# CL 14:0_18:1_16:1_18:1

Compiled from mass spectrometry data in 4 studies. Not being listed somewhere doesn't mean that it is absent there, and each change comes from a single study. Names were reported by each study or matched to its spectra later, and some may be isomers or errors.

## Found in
• A549 cells (Homo sapiens) — 2 studies
• LS174T cells (Homo sapiens) — 1 study
• A549 cells (Homo sapiens with Rickettsia parkeri) — 1 study
• MIA PaCa-2 cells (Homo sapiens) — 1 study
• RCC4 cells (Homo sapiens) — 1 study